## Gprasp2 G protein-coupled receptor associated sorting protein 2, Rattus norvegicus

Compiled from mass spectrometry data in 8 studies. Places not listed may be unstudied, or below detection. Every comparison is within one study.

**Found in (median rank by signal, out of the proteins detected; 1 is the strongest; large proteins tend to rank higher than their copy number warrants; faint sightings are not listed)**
INS-1 cells [no. 2500 of 5000 (1 study)]
INS-1E cells [no. 3700 of 10000 (1 study)]
neurointermediate lobe of pituitary [no. 3500 of 7400 (2 studies, 3300 to 3700)]
cultured neuronal cells [no. 3400 of 6300 (1 study)]
hippocampus [no. 4700 of 8500 (2 studies, 4000 to 5400)]

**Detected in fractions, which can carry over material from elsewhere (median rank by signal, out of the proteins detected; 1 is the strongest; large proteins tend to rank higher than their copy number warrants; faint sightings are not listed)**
INS-1E cells, cytoplasm [no. 1400 of 6800 (1 study)]

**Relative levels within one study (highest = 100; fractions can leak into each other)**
fractions of INS-1E cells: cytoplasm 100, whole 22, membranes 7, nucleus 7

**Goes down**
thapsigargin 200 nM (16 h) vs untreated, in rat INS-1E insulinoma cells: 1.5x (n=2)
thapsigargin 200 nM (24 h) vs untreated, in rat INS-1E insulinoma cells: 1.5x (n=2)

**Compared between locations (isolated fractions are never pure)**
cytoplasm vs total lysate, in Rattus norvegicus INS-1E cells: 3.1x higher (n=3)
membrane fraction vs total lysate, in Rattus norvegicus INS-1E cells: 3.6x lower (n=3)
nucleus vs total lysate, in Rattus norvegicus INS-1E cells: 3.4x lower (n=3)